major vault protein (XP_020942084.1) in Sus scrofa

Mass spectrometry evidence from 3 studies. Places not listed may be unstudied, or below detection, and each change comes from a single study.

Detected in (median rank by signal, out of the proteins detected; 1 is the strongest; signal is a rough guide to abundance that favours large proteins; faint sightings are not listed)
- muscle satellite cells; #680 of 2700 (1 study)
- skeletal muscle (upper arm); #560 of 1600 (1 study)
- skeletal muscle (thigh); #670 of 1700 (1 study)
- heart; #700 of 1700 (1 study)